**TGGT1_218280, Putative eukaryotic porin, Toxoplasma gondii**

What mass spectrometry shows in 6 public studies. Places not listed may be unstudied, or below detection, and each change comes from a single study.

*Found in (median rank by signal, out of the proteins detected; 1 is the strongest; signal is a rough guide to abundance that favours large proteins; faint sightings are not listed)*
tachyzoites | #400 of 4400 (3 studies, 340 to 500)
cultured cells | #540 of 2600 (1 study)

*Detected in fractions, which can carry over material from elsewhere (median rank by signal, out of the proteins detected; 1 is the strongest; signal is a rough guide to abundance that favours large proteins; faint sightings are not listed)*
tachyzoites, cytoskeleton | #58 of 980 (1 study)

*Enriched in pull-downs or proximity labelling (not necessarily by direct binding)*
SDHB-HA pull-down vs QCR2-HA pull-down — anti-HA immunoprecipitations from Toxoplasma gondii tachyzoites — 3.7× (n=4)